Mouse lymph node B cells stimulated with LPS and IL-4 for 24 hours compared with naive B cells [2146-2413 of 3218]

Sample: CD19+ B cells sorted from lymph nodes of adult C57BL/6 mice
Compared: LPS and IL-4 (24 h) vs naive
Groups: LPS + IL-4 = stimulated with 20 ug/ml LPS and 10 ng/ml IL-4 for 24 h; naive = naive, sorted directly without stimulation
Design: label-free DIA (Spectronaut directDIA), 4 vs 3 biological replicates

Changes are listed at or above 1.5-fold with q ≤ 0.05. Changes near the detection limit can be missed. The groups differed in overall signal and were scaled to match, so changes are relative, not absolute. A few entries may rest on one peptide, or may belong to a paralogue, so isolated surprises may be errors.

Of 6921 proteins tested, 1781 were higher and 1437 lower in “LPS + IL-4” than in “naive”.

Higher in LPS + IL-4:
Transmembrane protein 33 (Tmem33) [Q9CR67]: 2×, 4/4 agree; NFX1-type zinc finger-containing protein 1 (Znfx1) [Q8R151]: 2×, 4/4 agree; Atlastin-2 (Atl2) [Q6PA06]: 2×, 4/4 agree; Nucleolin (Ncl) [P09405]: 2×, 4/4 agree; DnaJ homolog subfamily B member 5 (Dnajb5) [O89114]: 2×, 4/4 agree; H-2 class I histocompatibility antigen, K-B alpha chain (H2-K1) [P01901]: 2×, 4/4 agree; Nucleolar protein 16 (Nop16) [Q9CPT5]: 2×, 4/4 agree; Origin recognition complex subunit 2 (Orc2) [Q60862]: 2×, 4/4 agree; Heme A synthase COX15 (Cox15) [Q8BJ03]: 2×, 4/4 agree.
Protein transport protein Sec61 subunit beta (Sec61b) [Q9CQS8]: 2×, 4/4 agree; Muscleblind-like protein 2 (Mbnl2) [Q8C181]: 2×, 3/3 agree; C-1-tetrahydrofolate synthase, cytoplasmic (Mthfd1) [Q922D8]: 2×, 4/4 agree; Large ribosomal subunit protein bL32m (Mrpl32) [Q9DCI9]: 2×, 4/4 agree; Terminal nucleotidyltransferase 4B (Tent4b) [Q68ED3]: 2×, 4/4 agree; Cysteine and histidine-rich domain-containing protein 1 (Chordc1) [Q9D1P4]: 2×, 4/4 agree; Protein KTI12 homolog (Kti12) [Q9D1R2]: 2×, 4/4 agree; Endoplasmic reticulum-Golgi intermediate compartment protein 1 (Ergic1) [Q9DC16]: 2×, 4/4 agree; Small ribosomal subunit protein mS26 (Mrps26) [Q80ZS3]: 2×, 4/4 agree.
Eukaryotic translation initiation factor 3 subunit F (Eif3f) [Q9DCH4]: 2×, 4/4 agree; U3 small nucleolar RNA-interacting protein 2 (Rrp9) [Q91WM3]: 2×, 4/4 agree; G-protein coupled receptor 171 (Gpr171) [Q8BG55]: 2×, 4/4 agree; Protein EVI2A (Evi2a) [P20934]: 2×, 4/4 agree; B-cell lymphoma 3 protein homolog (Bcl3) [Q9Z2F6]: 2×, 4/4 agree; tRNA (guanine-N(7)-)-methyltransferase (Mettl1) [Q9Z120]: 2×, 4/4 agree; KIF-binding protein (Kifbp) [Q6ZPU9]: 2×, 4/4 agree; Iron-responsive element-binding protein 2 (Ireb2) [Q811J3]: 2×, 4/4 agree; GTP-binding protein 4 (Gtpbp4) [Q99ME9]: 2×, 4/4 agree.
DNA-directed RNA polymerases I, II, and III subunit RPABC5 (Polr2l) [P62876]: 2×, 4/4 agree; Guanine nucleotide-binding protein-like 3-like protein (Gnl3l) [Q6PGG6]: 2×, 4/4 agree; Proteasome subunit beta type-6 (Psmb6) [Q60692]: 2×, 4/4 agree; Charged multivesicular body protein 7 (Chmp7) [Q8R1T1]: 2×, 4/4 agree; Ataxin-2-like protein (Atxn2l) [Q7TQH0]: 2×, 4/4 agree; Dual specificity protein kinase CLK2 (Clk2) [O35491]: 2×, 4/4 agree; T-complex protein 1 subunit eta (Cct7) [P80313]: 2×, 4/4 agree; Elongator complex protein 4 (Elp4) [Q9ER73]: 2×, 4/4 agree; WD repeat-containing protein 48 (Wdr48) [Q8BH57]: 2×, 4/4 agree.
Ubiquinol-cytochrome c reductase complex assembly factor 2 (Uqcc2) [Q9CQY6]: 2×, 4/4 agree; E9Thyroid hormone receptor interactor 11 (Trip11) [E9Q512]: 2×, 4/4 agree; Small ribosomal subunit protein eS1 (Rps3a) [P97351]: 2×, 4/4 agree; Mitochondrial import receptor subunit TOM20 homolog (Tomm20) [Q9DCC8]: 2×, 4/4 agree; Small ribosomal subunit protein mS35 (Mrps35) [Q8BJZ4]: 2×, 4/4 agree; tRNA-specific adenosine deaminase 2 (Adat2) [Q6P6J0]: 2×, 4/4 agree; DCN1-like protein 5 (Dcun1d5) [Q9CXV9]: 2×, 4/4 agree; RNA/RNP complex-1-interacting phosphatase (Dusp11) [Q6NXK5]: 2×, 4/4 agree; Vacuole membrane protein 1 (Vmp1) [Q99KU0]: 2×, 4/4 agree.
Probable tRNA(His) guanylyltransferase (Thg1l) [Q9CY52]: 2×, 4/4 agree; Mesencephalic astrocyte-derived neurotrophic factor (Manf) [Q9CXI5]: 2×, 4/4 agree; Inositol-tetrakisphosphate 1-kinase (Itpk1) [Q8BYN3]: 2×, 4/4 agree; Methionine--tRNA ligase, cytoplasmic (Mars1) [Q68FL6]: 2×, 4/4 agree; Ribosomal biogenesis protein LAS1L (Las1l) [A2BE28]: 2×, 4/4 agree; Tripartite motif-containing protein 26 (Trim26) [Q99PN3]: 2×, 4/4 agree; RNA-binding protein FXR2 (Fxr2) [Q9WVR4]: 2×, 4/4 agree; Transcription termination factor 4, mitochondrial (Mterf4) [Q8BVN4]: 2×, 4/4 agree; Large ribosomal subunit protein bL19m (Mrpl19) [Q9D338]: 2×, 4/4 agree.
Importin-11 (Ipo11) [Q8K2V6]: 2×, 4/4 agree; Tubulin-specific chaperone E (Tbce) [Q8CIV8]: 2×, 4/4 agree; Nucleolar GTP-binding protein 2 (Gnl2) [Q99LH1]: 2×, 4/4 agree; Peptidyl-prolyl cis-trans isomerase D (Ppid) [Q9CR16]: 2×, 4/4 agree; ATPase PAAT (Paat) [Q9D2Q3]: 2×, 4/4 agree; NGFI-A-binding protein 1 (Nab1) [Q61122]: 2×, 4/4 agree; T-complex protein 1 subunit theta (Cct8) [P42932]: 2×, 4/4 agree; Eukaryotic translation initiation factor 2 subunit 3, Y-linked (Eif2s3y) [Q9Z0N2]: 2×, 4/4 agree; Forkhead box protein K2 (Foxk2) [Q3UCQ1]: 2×, 4/4 agree.
Adrenodoxin, mitochondrial (Fdx1) [P46656]: 2×, 4/4 agree; Ribonuclease P protein subunit p29 (Pop4) [Q9CR08]: 2×, 4/4 agree; Beta-1,4-galactosyltransferase 7 (B4galt7) [Q8R087]: 2×, 4/4 agree; Large ribosomal subunit protein uL18 (Rpl5) [P47962]: 2×, 4/4 agree; Large ribosomal subunit protein uL18m (Mrpl18) [Q9CQL5]: 2×, 4/4 agree; E9Q3Capping protein inhibiting regulator of actin like (Cracdl) [E9Q3M9]: 2×, 4/4 agree; Dolichyl pyrophosphate Glc1Man9GlcNAc2 alpha-1,3-glucosyltransferase (Alg8) [Q6P8H8]: 2×, 4/4 agree; Solute carrier family 22 member 12 (Slc22a12) [Q8CFZ5]: 2×, 3/3 agree; Importin subunit alpha-7 (Kpna6) [O35345]: 2×, 4/4 agree.
Misshapen-like kinase 1 (Mink1) [Q9JM52]: 2×, 4/4 agree; Large ribosomal subunit protein eL24 (Rpl24) [Q8BP67]: 2×, 4/4 agree; Presequence protease, mitochondrial (Pitrm1) [Q8K411]: 2×, 4/4 agree; Ceramide synthase 2 (Cers2) [Q924Z4]: 2×, 4/4 agree; Transmembrane protein 9B (Tmem9b) [Q9JJR8]: 2×, 4/4 agree; Large ribosomal subunit protein mL40 (Mrpl40) [Q9Z2Q5]: 2×, 4/4 agree; Small ribosomal subunit protein eS12 (Rps12) [P63323]: 2×, 4/4 agree; Kelch-like ECH-associated protein 1 (Keap1) [Q9Z2X8]: 2×, 4/4 agree; ORM1-like protein 1 (Ormdl1) [Q921I0]: 2×, 4/4 agree.
Cannabinoid receptor 2 (Cnr2) [P47936]: 2×, 4/4 agree; Nucleolar pre-ribosomal-associated protein 1 (Urb1) [Q571H0]: 2×, 4/4 agree; GTPase IMAP family member 3 (Gimap3) [Q99MI6]: 2×, 4/4 agree; Glycine--tRNA ligase (Gars1) [Q9CZD3]: 2×, 4/4 agree; Fibrinogen beta chain (Fgb) [Q8K0E8]: 2×, 3/3 agree; Ribosomal protein S6 kinase beta-1 (Rps6kb1) [Q8BSK8]: 2×, 4/4 agree; Protein mono-ADP-ribosyltransferase PARP14 (Parp14) [Q2EMV9]: 2×, 4/4 agree; Stannin (Snn) [P61807]: 2×, 4/4 agree; HBS1-like protein (Hbs1l) [Q69ZS7]: 2×, 4/4 agree.
Three-prime repair exonuclease 1 (Trex1) [Q91XB0]: 2×, 4/4 agree; Serine/threonine-protein kinase ATR (Atr) [Q9JKK8]: 2×, 4/4 agree; DNA mismatch repair protein Mlh1 (Mlh1) [Q9JK91]: 2×, 4/4 agree; AMMECR1-like protein (Ammecr1l) [Q8JZZ6]: 2×, 4/4 agree; Serine/threonine-protein phosphatase 2A 65 kDa regulatory subunit A beta isoform (Ppp2r1b) [Q7TNP2]: 1.9×, 4/4 agree; Nucleoplasmin-3 (Npm3) [Q9CPP0]: 1.9×, 4/4 agree; Large ribosomal subunit protein mL42 (Mrpl42) [Q9CPV3]: 1.9×, 4/4 agree; N-alpha-acetyltransferase 16, NatA auxiliary subunit (Naa16) [Q9DBB4]: 1.9×, 4/4 agree; Small ribosomal subunit protein uS12 (Rps23) [P62267]: 1.9×, 4/4 agree.
Protein-glutamine gamma-glutamyltransferase 2 (Tgm2) [P21981]: 1.9×, 4/4 agree; Testis-specific Y-encoded-like protein 1 (Tspyl1) [O88852]: 1.9×, 4/4 agree; Fatty acid CoA ligase Acsl3 (Acsl3) [Q9CZW4]: 1.9×, 4/4 agree; Ethanolamine-phosphate cytidylyltransferase (Pcyt2) [Q922E4]: 1.9×, 4/4 agree; Ceramide glucosyltransferase (Ugcg) [O88693]: 1.9×, 4/4 agree; Insulin-degrading enzyme (Ide) [Q9JHR7]: 1.9×, 4/4 agree; Nuclear receptor subfamily 2 group C member 1 (Nr2c1) [Q505F1]: 1.9×, 4/4 agree; TGF-beta-activated kinase 1 and MAP3K7-binding protein 3 (Tab3) [Q571K4]: 1.9×, 3/3 agree; Nuclear valosin-containing protein-like (Nvl) [Q9DBY8]: 1.9×, 4/4 agree.
Eukaryotic translation initiation factor 3 subunit M (Eif3m) [Q99JX4]: 1.9×, 4/4 agree; Nucleophosmin (Npm1) [Q61937]: 1.9×, 4/4 agree; Sentrin-specific protease 3 (Senp3) [Q9EP97]: 1.9×, 4/4 agree; Ankyrin repeat and LEM domain-containing protein 2 (Ankle2) [Q6P1H6]: 1.9×, 4/4 agree; Protein PRRC2A (Prrc2a) [Q7TSC1]: 1.9×, 4/4 agree; Protein canopy homolog 3 (Cnpy3) [Q9DAU1]: 1.9×, 4/4 agree; ATPase family gene 2 protein homolog A (Afg2a) [Q3UMC0]: 1.9×, 4/4 agree; Vacuolar ATPase assembly protein VMA22 (Vma22) [Q8VE99]: 1.9×, 4/4 agree; Mitochondrial import inner membrane translocase subunit Tim23 (Timm23) [Q9WTQ8]: 1.9×, 4/4 agree.
Translation initiation factor eIF2B subunit delta (Eif2b4) [Q61749]: 1.9×, 4/4 agree; Homocysteine-responsive endoplasmic reticulum-resident ubiquitin-like domain member 1 protein (Herpud1) [Q9JJK5]: 1.9×, 4/4 agree; Baculoviral IAP repeat-containing protein 3 (Birc3) [O08863]: 1.9×, 4/4 agree; Methyl-CpG-binding domain protein 3 (Mbd3) [Q9Z2D8]: 1.9×, 4/4 agree; Large ribosomal subunit protein mL45 (Mrpl45) [Q9D0Q7]: 1.9×, 4/4 agree; 2-oxoglutarate and iron-dependent oxygenase domain-containing protein 3 (Ogfod3) [Q9D136]: 1.9×, 4/4 agree; Protein ERGIC-53 (Lman1) [Q9D0F3]: 1.9×, 4/4 agree; PDZ domain-containing protein GIPC1 (Gipc1) [Q9Z0G0]: 1.9×, 4/4 agree; Large ribosomal subunit protein uL30-like 1 (Rpl7l1) [Q9D8M4]: 1.9×, 4/4 agree.
Eukaryotic translation initiation factor 3 subunit A (Eif3a) [P23116]: 1.9×, 4/4 agree; E3 ubiquitin-protein ligase TRIM32 (Trim32) [Q8CH72]: 1.9×, 4/4 agree; Schlafen family member 5 (Slfn5) [Q8CBA2]: 1.9×, 4/4 agree; Protein S100-A6 (S100a6) [P14069]: 1.9×, 3/3 agree; Putative divalent cation/proton antiporter TMEM165 (Tmem165) [P52875]: 1.9×, 4/4 agree; Golgi-resident adenosine 3',5'-bisphosphate 3'-phosphatase (Bpnt2) [Q80V26]: 1.9×, 4/4 agree; Protein phosphatase EYA3 (Eya3) [P97480]: 1.9×, 4/4 agree; Nuclear factor NF-kappa-B p100 subunit (Nfkb2) [Q9WTK5]: 1.9×, 4/4 agree.

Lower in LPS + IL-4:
UMP-CMP kinase 2, mitochondrial (Cmpk2) [Q3U5Q7]: 1.7×, 4/4 agree; Sodium-coupled neutral amino acid transporter 7 (Slc38a7) [Q8BWH0]: 1.7×, 4/4 agree; Ras-responsive element-binding protein 1 (Rreb1) [Q3UH06]: 1.7×, 4/4 agree; Protein BANP (Banp) [Q8VBU8]: 1.7×, 4/4 agree; SRSF protein kinase 3 (Srpk3) [Q9Z0G2]: 1.7×, 4/4 agree; CB1 cannabinoid receptor-interacting protein 1 (Cnrip1) [Q5M8N0]: 1.7×, 4/4 agree; Tyrosine-protein kinase Lyn (Lyn) [P25911]: 1.7×, 4/4 agree; Zinc finger protein 143 (Znf143) [O70230]: 1.7×, 4/4 agree; Latexin (Lxn) [P70202]: 1.7×, 4/4 agree; Ribose-5-phosphate isomerase (Rpia) [P47968]: 1.7×, 4/4 agree; Phosphatidylinositol 5-phosphate 4-kinase type-2 alpha (Pip4k2a) [O70172]: 1.7×, 4/4 agree; Electrogenic aspartate/glutamate antiporter SLC25A13, mitochondrial (Slc25a13) [Q9QXX4]: 1.7×, 4/4 agree; Glycogen [starch] synthase, muscle (Gys1) [Q9Z1E4]: 1.7×, 4/4 agree; A0A2R8Methyltransferase like 7A1 (Tmt1a) [Q1XG79]: 1.7×, 4/4 agree; Inositol 1,4,5-trisphosphate-gated calcium channel ITPR1 (Itpr1) [P11881]: 1.7×, 4/4 agree; Drebrin-like protein (Dbnl) [Q62418]: 1.7×, 4/4 agree; COMM domain-containing protein 7 (Commd7) [Q8BG94]: 1.7×, 4/4 agree; Protein FAM91A1 (Fam91a1) [Q3UVG3]: 1.7×, 4/4 agree; Pterin-4-alpha-carbinolamine dehydratase 2 (Pcbd2) [Q9CZL5]: 1.7×, 4/4 agree; Malonyl-CoA-acyl carrier protein transacylase, mitochondrial (Mcat) [Q8R3F5]: 1.7×, 4/4 agree; Gamma-glutamylcyclotransferase (Ggct) [Q9D7X8]: 1.7×, 4/4 agree; Protein-arginine deiminase type-2 (Padi2) [Q08642]: 1.7×, 4/4 agree; Endonuclease domain-containing 1 protein (Endod1) [Q8C522]: 1.7×, 4/4 agree; SOSS complex subunit B1 (Nabp2) [Q8R2Y9]: 1.7×, 4/4 agree; UV radiation resistance-associated protein (Uvrag) [Q8K245]: 1.7×, 4/4 agree; Serine/threonine-protein kinase 4 (Stk4) [Q9JI11]: 1.7×, 4/4 agree.
Pre-mRNA-splicing factor 38B (Prpf38b) [Q80SY5]: 1.7×, 4/4 agree; Thioredoxin-related transmembrane protein 4 (Tmx4) [Q8C0L0]: 1.7×, 4/4 agree; Osteoclast-stimulating factor 1 (Ostf1) [Q62422]: 1.7×, 4/4 agree; Membrane-associated phosphatidylinositol transfer protein 2 (Pitpnm2) [Q6ZPQ6]: 1.7×, 4/4 agree; Protein FAM107B (Fam107b) [Q3TGF2]: 1.7×, 4/4 agree; Plasma protease C1 inhibitor (Serping1) [P97290]: 1.7×, 3/3 agree; Arylamine N-acetyltransferase 2 (Nat2) [P50295]: 1.7×, 4/4 agree; [F-actin]-monooxygenase MICAL1 (Mical1) [Q8VDP3]: 1.7×, 4/4 agree; Alpha-enolase (Eno1) [P17182]: 1.7×, 4/4 agree; Glyoxylate reductase/hydroxypyruvate reductase (Grhpr) [Q91Z53]: 1.7×, 4/4 agree; Ras-related protein Rab-1B (Rab1b) [Q9D1G1]: 1.7×, 4/4 agree; Probable ATP-dependent RNA helicase DHX34 (Dhx34) [Q9DBV3]: 1.7×, 4/4 agree; Calcium/calmodulin-dependent protein kinase type II subunit beta (Camk2b) [P28652]: 1.7×, 3/3 agree; Protein lin-9 homolog (Lin9) [Q8C735]: 1.7×, 4/4 agree; D3Transmembrane protein with metallophosphoesterase domain (Tmppe) [D3Z286]: 1.7×, 4/4 agree; Phosphoribosyl pyrophosphate synthase-associated protein 1 (Prpsap1) [Q9D0M1]: 1.7×, 4/4 agree; G3Non-structural maintenance of chromosomes element 4 (Nsmce4a) [G3XA30]: 1.7×, 4/4 agree; PC4 and SFRS1-interacting protein (Psip1) [Q99JF8]: 1.7×, 4/4 agree; FERM domain-containing protein 8 (Frmd8) [Q3UFK8]: 1.7×, 4/4 agree; Methylthioribulose-1-phosphate dehydratase (Apip) [Q9WVQ5]: 1.7×, 4/4 agree; Chromodomain-helicase-DNA-binding protein 2 (Chd2) [E9PZM4]: 1.7×, 4/4 agree; 1-acyl-sn-glycerol-3-phosphate acyltransferase gamma (Agpat3) [Q9D517]: 1.7×, 4/4 agree; Rho GDP-dissociation inhibitor 2 (Arhgdib) [Q61599]: 1.7×, 4/4 agree; Host cell factor 1 (Hcfc1) [Q61191]: 1.7×, 4/4 agree; Telomeric repeat-binding factor 2 (Terf2) [O35144]: 1.7×, 4/4 agree; Histone-lysine N-methyltransferase SETD1B (Setd1b) [Q8CFT2]: 1.7×, 4/4 agree.
Leukotriene A-4 hydrolase (Lta4h) [P24527]: 1.7×, 4/4 agree; Cell division cycle and apoptosis regulator protein 1 (Ccar1) [Q8CH18]: 1.7×, 4/4 agree; Quinone oxidoreductase (Cryz) [P47199]: 1.7×, 4/4 agree; Glutamate dehydrogenase 1, mitochondrial (Glud1) [P26443]: 1.7×, 4/4 agree; TBC1 domain family member 13 (Tbc1d13) [Q8R3D1]: 1.7×, 4/4 agree; Striatin (Strn) [O55106]: 1.7×, 4/4 agree; Vesicle-associated membrane protein 5 (Vamp5) [Q9Z2P8]: 1.7×, 3/3 agree; Legumain (Lgmn) [O89017]: 1.7×, 4/4 agree; Protein FRG1 (Frg1) [P97376]: 1.7×, 4/4 agree; Ubiquitin-like protein NEDD8 (Nedd8) [P29595]: 1.7×, 4/4 agree; Sharpin (Sharpin) [Q91WA6]: 1.7×, 4/4 agree; Sepiapterin reductase (Spr) [Q64105]: 1.7×, 4/4 agree; Na(+)/H(+) exchange regulatory cofactor NHE-RF1 (Nherf1) [P70441]: 1.7×, 4/4 agree; Ubiquitin-associated domain-containing protein 2 (Ubac2) [Q8R1K1]: 1.7×, 4/4 agree; Actin-binding protein WASF2 (Wasf2) [Q8BH43]: 1.7×, 4/4 agree; CREB-regulated transcription coactivator 2 (Crtc2) [Q3U182]: 1.7×, 4/4 agree; NADH dehydrogenase [ubiquinone] 1 alpha subcomplex assembly factor 3 (Ndufaf3) [Q9JKL4]: 1.7×, 4/4 agree; Protein phosphatase 1 regulatory subunit 21 (Ppp1r21) [Q3TDD9]: 1.7×, 4/4 agree; Rap1 GTPase-GDP dissociation stimulator 1 (Rap1gds1) [E9Q912]: 1.7×, 4/4 agree; Cleavage and polyadenylation specificity factor subunit 5 (Nudt21) [Q9CQF3]: 1.7×, 4/4 agree; H/ACA ribonucleoprotein complex subunit 3 (Nop10) [Q9CQS2]: 1.7×, 4/4 agree; Coronin-1A (Coro1a) [O89053]: 1.7×, 4/4 agree; Glycerol-3-phosphate dehydrogenase, mitochondrial (Gpd2) [Q64521]: 1.7×, 4/4 agree; Caspase-9 (Casp9) [Q8C3Q9]: 1.7×, 4/4 agree; 1-phosphatidylinositol 4,5-bisphosphate phosphodiesterase gamma-2 (Plcg2) [Q8CIH5]: 1.7×, 4/4 agree; TBC1 domain family member 17 (Tbc1d17) [Q8BYH7]: 1.7×, 4/4 agree.
Ras-related protein R-Ras (Rras) [P10833]: 1.7×, 4/4 agree; ATP synthase F(1) complex subunit epsilon, mitochondrial (Atp5f1e) [P56382]: 1.7×, 4/4 agree; Huntingtin-interacting protein 1-related protein (Hip1r) [Q9JKY5]: 1.7×, 4/4 agree; Ubiquilin-4 (Ubqln4) [Q99NB8]: 1.7×, 4/4 agree; Ezrin (Ezr) [P26040]: 1.7×, 4/4 agree; Lymphocyte antigen 86 (Ly86) [O88188]: 1.7×, 4/4 agree; Beta-adrenergic receptor kinase 1 (Grk2) [Q99MK8]: 1.7×, 4/4 agree; ADP-ribosylation factor-binding protein GGA2 (Gga2) [Q6P5E6]: 1.7×, 4/4 agree; Carbonic anhydrase 2 (Ca2) [P00920]: 1.7×, 4/4 agree; Transmembrane protein 43 (Tmem43) [Q9DBS1]: 1.7×, 4/4 agree; Iron-sulfur cluster co-chaperone protein HscB (Hscb) [Q8K3A0]: 1.7×, 4/4 agree; Ribosomal protein S6 kinase alpha-3 (Rps6ka3) [P18654]: 1.7×, 4/4 agree; Protein S100-A13 (S100a13) [P97352]: 1.7×, 4/4 agree; Cysteine and glycine-rich protein 1 (Csrp1) [P97315]: 1.7×, 4/4 agree; Sortilin-related receptor (Sorl1) [O88307]: 1.7×, 4/4 agree; Peroxisomal acyl-coenzyme A oxidase 3 (Acox3) [Q9EPL9]: 1.7×, 4/4 agree; Serine/threonine-protein kinase 38 (Stk38) [Q91VJ4]: 1.7×, 4/4 agree; B1Vacuolar protein sorting 13D (Vps13d) [B1ART1]: 1.7×, 4/4 agree; Protein FAM76B (Fam76b) [Q80XP8]: 1.7×, 4/4 agree; Zinc finger X-chromosomal protein (Zfx) [P17012]: 1.7×, 4/4 agree; Rho GTPase-activating protein 26 (Arhgap26) [Q6ZQ82]: 1.7×, 4/4 agree; Merlin (Nf2) [P46662]: 1.7×, 4/4 agree; Actin, alpha skeletal muscle (Acta1) [P68134]: 1.7×, 4/4 agree; Transcription factor Sp2 (Sp2) [Q9D2H6]: 1.7×, 4/4 agree; UPF0696 protein C11orf68 homolog (Bles03) [Q8VD62]: 1.7×, 4/4 agree; Dedicator of cytokinesis protein 11 (Dock11) [A2AF47]: 1.7×, 4/4 agree.
Charged multivesicular body protein 2b (Chmp2b) [Q8BJF9]: 1.6×, 4/4 agree; E3 ubiquitin-protein ligase TRIM21 (Trim21) [Q62191]: 1.6×, 4/4 agree; rRNA methyltransferase 1, mitochondrial (Mrm1) [Q99J25]: 1.6×, 4/4 agree; Plasminogen (Plg) [P20918]: 1.6×, 4/4 agree; Serine/threonine-protein kinase 26 (Stk26) [Q99JT2]: 1.6×, 4/4 agree; Extended synaptotagmin-1 (Esyt1) [Q3U7R1]: 1.6×, 4/4 agree; Tyrosine-protein kinase CSK (Csk) [P41241]: 1.6×, 4/4 agree; Nuclear factor of activated T-cells, cytoplasmic 2 (Nfatc2) [Q60591]: 1.6×, 4/4 agree; AFG1-like ATPase (Afg1l) [Q3V384]: 1.6×, 4/4 agree; Golgi SNAP receptor complex member 2 (Gosr2) [O35166]: 1.6×, 4/4 agree; Ras-related protein Rab-5B (Rab5b) [P61021]: 1.6×, 4/4 agree; Small ubiquitin-related modifier 1 (Sumo1) [P63166]: 1.6×, 4/4 agree; Zinc finger MIZ domain-containing protein 1 (Zmiz1) [Q6P1E1]: 1.6×, 4/4 agree; Phosphatidylinositol 3,4,5-trisphosphate 3-phosphatase and dual-specificity protein phosphatase PTEN (Pten) [O08586]: 1.6×, 4/4 agree; Transmembrane protein 177 (Tmem177) [Q8BPE4]: 1.6×, 3/3 agree; G protein-coupled receptor kinase 6 (Grk6) [O70293]: 1.6×, 4/4 agree; Lymphocyte antigen 6D (Ly6d) [P35459]: 1.6×, 4/4 agree; UDP-glucose:glycoprotein glucosyltransferase 1 (Uggt1) [Q6P5E4]: 1.6×, 4/4 agree; UTP--glucose-1-phosphate uridylyltransferase (Ugp2) [Q91ZJ5]: 1.6×, 4/4 agree; Transformer-2 protein homolog beta (Tra2b) [P62996]: 1.6×, 4/4 agree; Probable E3 ubiquitin-protein ligase HERC4 (Herc4) [Q6PAV2]: 1.6×, 4/4 agree; Structural maintenance of chromosomes protein 6 (Smc6) [Q924W5]: 1.6×, 4/4 agree; 6-phosphofructo-2-kinase/fructose-2,6-bisphosphatase 4 (Pfkfb4) [Q6DTY7]: 1.6×, 4/4 agree; Filamin-A (Flna) [Q8BTM8]: 1.6×, 4/4 agree; Ubiquitin carboxyl-terminal hydrolase isozyme L1 (Uchl1) [Q9R0P9]: 1.6×, 4/4 agree; Transmembrane protein 201 (Tmem201) [A2A8U2]: 1.6×, 4/4 agree.
B-cell differentiation antigen CD72 (Cd72) [P21855]: 1.6×, 4/4 agree; Tripeptidyl-peptidase 1 (Tpp1) [O89023]: 1.6×, 4/4 agree; Serine/threonine-protein kinase Nek7 (Nek7) [Q9ES74]: 1.6×, 4/4 agree; Retinitis pigmentosa 9 protein homolog (rp9) [P97762]: 1.6×, 4/4 agree.